== Canis lupus OLFM4 (Olfactomedin 4) ==

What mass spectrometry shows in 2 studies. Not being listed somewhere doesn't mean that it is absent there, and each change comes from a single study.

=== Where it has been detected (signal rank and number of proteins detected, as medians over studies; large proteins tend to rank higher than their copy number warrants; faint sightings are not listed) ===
mammary tumor	rank 1300 of 2000 (1 study)

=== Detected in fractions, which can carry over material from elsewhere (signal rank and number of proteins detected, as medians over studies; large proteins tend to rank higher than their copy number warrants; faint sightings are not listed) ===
distal colon, mucus	rank 140 of 3600 (1 study)
proximal colon, mucus	rank 640 of 3200 (1 study)